**his2, Histidinol dehydrogenase, Schizosaccharomyces pombe [Q9P777]**

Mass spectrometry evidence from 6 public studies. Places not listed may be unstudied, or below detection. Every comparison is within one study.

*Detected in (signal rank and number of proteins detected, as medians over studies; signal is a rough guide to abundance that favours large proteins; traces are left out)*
cultured cells: #310 of 1800 (4 studies, 280 to 540)

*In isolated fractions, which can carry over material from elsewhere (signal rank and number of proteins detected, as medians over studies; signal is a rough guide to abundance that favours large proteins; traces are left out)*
cultured cells, culture medium: #690 of 2800 (1 study)

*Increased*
thiamine (5 h, slp1 repression) vs 0 h [fission yeast p41-nmt1:slp1 cells grown in EMM]: 1.5x (n=4)

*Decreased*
phosphate-free medium for 8 h vs before starvation [Schizosaccharomyces pombe whole-cell lysates]: 1.3x
phosphate-free medium for 12 h vs before starvation [Schizosaccharomyces pombe whole-cell lysates]: 1.3x
phosphate-free medium for 24 h vs before starvation [Schizosaccharomyces pombe whole-cell lysates]: 1.3x